**Os01g0833200, Homoserine dehydrogenase-like in Oryza sativa**

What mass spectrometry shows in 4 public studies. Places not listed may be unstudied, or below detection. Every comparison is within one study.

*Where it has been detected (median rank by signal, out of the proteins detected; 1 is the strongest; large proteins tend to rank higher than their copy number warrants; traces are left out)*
seedling | no. 2400 of 4200 (1 study)
seed | no. 3300 of 6000 (1 study)
leaf | no. 3900 of 7500 (3 studies, 3100 to 4900)